# SenC (senC), Pseudomonas aeruginosa

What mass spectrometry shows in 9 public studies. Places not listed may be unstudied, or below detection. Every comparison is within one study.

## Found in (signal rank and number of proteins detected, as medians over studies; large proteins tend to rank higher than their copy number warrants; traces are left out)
cultured cells (Pseudomonas aeruginosa with Pseudomonas phage WCHPA-P1): no. 1300 of 3400 (1 study)
cultured cells: no. 1400 of 3100 (8 studies, middle half 1100 to 1800)
intracellular in epithelial cells (Pseudomonas aeruginosa with Homo sapiens): no. 1800 of 4200 (1 study)
cultured cells (Pseudomonas aeruginosa with Pseudomonas phage phiKZ): no. 1900 of 3300 (1 study)

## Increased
Pseudomonas aeruginosa clinical isolate LESB58 grown in cation-adjusted Mueller-Hinton broth | hydrogen peroxide (2 h) vs untreated 2 h control | 1.8x (n=4)
Pseudomonas aeruginosa clinical isolate LESB58 grown in cation-adjusted Mueller-Hinton broth | carbenicillin (4 h) vs untreated 4 h control | 2.6x (n=4)